## GALK1 – Galactokinase 1, Equus caballus [F7DHW2]

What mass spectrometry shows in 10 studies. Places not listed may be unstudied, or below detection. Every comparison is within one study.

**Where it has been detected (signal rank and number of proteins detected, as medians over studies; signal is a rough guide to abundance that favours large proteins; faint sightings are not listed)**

- uterine fluid: no. 110 of 360 (1 study)
- yolk sac fluid: no. 280 of 660 (1 study)
- synovial fluid: no. 380 of 670 (1 study)
- dental pulp: no. 490 of 880 (1 study)
- articular cartilage: no. 1100 of 3000 (1 study)
- right ventricle: no. 1400 of 4600 (1 study)
- myofibroblasts: no. 1300 of 3200 (1 study)
- endometrium: no. 1000 of 2000 (1 study)
- right atrium: no. 1500 of 3900 (2 studies, 1400 to 1500)
- left atrium: no. 1500 of 3100 (3 studies, 1300 to 1500)
- left ventricle: no. 1600 of 3600 (2 studies, 1500 to 1700)
- common digital extensor tendon: no. 1700 of 3800 (1 study)
- deep digital flexor tendon: no. 1800 of 3900 (1 study)
- superficial digital flexor tendon: no. 2000 of 4600 (1 study)